## Newly formed somites versus anterior presomitic mesoderm in entrained E10.5 mouse tails, timepoint 3

Here the youngest somites are compared with the anterior presomitic mesoderm from E10.5 mouse tails. The tails were cultured on a microfluidic chip and synchronized with periodic pulses of DAPT, a gamma-secretase inhibitor that interrupts Notch signalling. Samples were taken at the third of four timepoints spanning one cycle of the segmentation clock.

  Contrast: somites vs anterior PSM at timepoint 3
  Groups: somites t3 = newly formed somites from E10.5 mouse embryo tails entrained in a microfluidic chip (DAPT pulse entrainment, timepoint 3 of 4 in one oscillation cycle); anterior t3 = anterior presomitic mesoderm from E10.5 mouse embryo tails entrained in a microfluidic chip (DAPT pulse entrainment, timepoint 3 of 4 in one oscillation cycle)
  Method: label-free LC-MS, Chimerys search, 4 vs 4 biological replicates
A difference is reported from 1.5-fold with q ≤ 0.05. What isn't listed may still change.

Of 7512 proteins tested, 1 was higher and 4 lower in “somites t3” than in “anterior t3”.

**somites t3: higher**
Fbn2: 2.5×.

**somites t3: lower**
Wnt3a: 12×; Tbx6: 8×; Dll1: 4.9×.

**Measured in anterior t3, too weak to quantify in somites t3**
Evx1: 4/4 replicates.

Wnt3a, Tbx6, Dll1 and Evx1, which are lower in somites, all belong to the unsegmented mesoderm programme. Evx1 was not detected in the somite samples. Fibrillin-2, part of the extracellular matrix around forming somites, is higher in the somites.